**ZNF33B, Zinc finger protein 33B, Homo sapiens**

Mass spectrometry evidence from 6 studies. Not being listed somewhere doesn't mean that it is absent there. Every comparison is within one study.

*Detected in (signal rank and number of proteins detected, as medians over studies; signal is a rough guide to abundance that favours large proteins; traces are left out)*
- nasal secretions  #450 of 1400 (1 study)
- trophectoderm-like cells  #1200 of 8600 (1 study)
- ovarian tumor  #4800 of 7300 (1 study)

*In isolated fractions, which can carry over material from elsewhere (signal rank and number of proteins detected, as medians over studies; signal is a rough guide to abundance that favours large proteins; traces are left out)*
- RL95-2 cells, extracellular vesicles  #340 of 1400 (1 study)

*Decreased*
- palbociclib (7 days) vs DMSO, in serum-containing medium [human MDA-MB-231 breast cancer cells]: 1.7-fold (n=2)
- palbociclib (7 days) vs DMSO, serum-free medium for the last 24 h [human MDA-MB-231 breast cancer cells]: 1.5-fold (n=3)
- CTCF degradation by IAA (24 h) vs untreated [human SEM B-cell acute lymphoblastic leukemia cells carrying an auxin-inducible degron on CTCF]: 1.4-fold (n=3)
- CTCF degradation by IAA (48 h) vs untreated [human SEM B-cell acute lymphoblastic leukemia cells carrying an auxin-inducible degron on CTCF]: 1.4-fold (n=3)